Rattus norvegicus Nuclear factor of activated T-cells 3 (Nfatc3)

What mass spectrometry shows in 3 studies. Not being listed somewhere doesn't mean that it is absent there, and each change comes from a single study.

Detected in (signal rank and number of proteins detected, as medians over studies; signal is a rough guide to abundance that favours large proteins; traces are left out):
- thymus — rank 2500 of 3800 (1 study)

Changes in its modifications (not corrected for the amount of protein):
- S166 phosphorylation (A0A0G2JTY4): kidney of Wistar rats; cyclosporine A (3 days) vs saline vehicle: 1.9-fold higher (n=4)
- S166 phosphorylation (A0A0G2JTY4): kidney of Wistar rats; cyclosporine A (3 weeks) vs saline vehicle: 1.5-fold higher (n=4)
- S241 phosphorylation (A0A0G2JTY4): kidney of Wistar rats; cyclosporine A (3 days) vs saline vehicle: 2.7-fold higher (n=4)
- S241 phosphorylation (A0A0G2JTY4): kidney of Wistar rats; cyclosporine A (3 weeks) vs saline vehicle: 2.7-fold higher (n=4)
- S345 phosphorylation (A0A0G2JTY4): differentiated rat L6 myotubes; hyperosmotic stress vs untreated: 3-fold higher (n=3)